Title: Acyl carrier protein (ndab-1), Caenorhabditis elegans [Q9U241]

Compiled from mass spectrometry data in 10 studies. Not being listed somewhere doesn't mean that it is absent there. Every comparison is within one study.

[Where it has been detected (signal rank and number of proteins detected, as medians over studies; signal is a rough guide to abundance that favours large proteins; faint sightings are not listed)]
• intestine — rank 620 of 2200 (1 study)
• whole organism — rank 1500 of 5100 (3 studies, 680 to 2000)
• whole body — rank 770 of 1200 (3 studies, 630 to 910)
• L4 larva — rank 990 of 1700 (1 study)
• whole animal — rank 1700 of 4300 (1 study)

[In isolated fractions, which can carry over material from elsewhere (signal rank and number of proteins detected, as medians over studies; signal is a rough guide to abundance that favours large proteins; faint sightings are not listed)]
• whole animal, polysomes — rank 340 of 2900 (1 study)

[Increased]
• day 6 vs day 0, wild type — insoluble protein aggregates from Caenorhabditis elegans — 1.9× (n=3)

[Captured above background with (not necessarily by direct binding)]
• GCN-1 pull-down vs N2 control — GFP-Trap pull-downs from Caenorhabditis elegans — quantified only in GCN-1 IP (n=3)